**Coenzyme Q10B (COQ10B) in Canis lupus**

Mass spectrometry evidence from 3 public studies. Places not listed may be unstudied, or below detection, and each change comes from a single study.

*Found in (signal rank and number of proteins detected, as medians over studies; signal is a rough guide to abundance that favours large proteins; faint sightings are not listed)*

MDCK cells (Canis lupus familiaris with Influenza A virus) | rank 52 of 1300 (1 study)
SI-6 cells (Canis lupus familiaris with Influenza A virus) | rank 55 of 1300 (1 study)
endothelial colony-forming cells | rank 140 of 7200 (1 study)

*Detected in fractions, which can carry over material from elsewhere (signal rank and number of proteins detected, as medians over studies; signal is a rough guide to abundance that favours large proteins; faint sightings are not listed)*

cecum, mucus | rank 240 of 2700 (1 study)
distal colon, mucus | rank 320 of 3600 (1 study)
proximal colon, mucus | rank 310 of 3200 (1 study)
duodenum, mucus | rank 330 of 3300 (1 study)
ileum, mucus | rank 350 of 3100 (1 study)
jejunum, mucus | rank 380 of 3500 (1 study)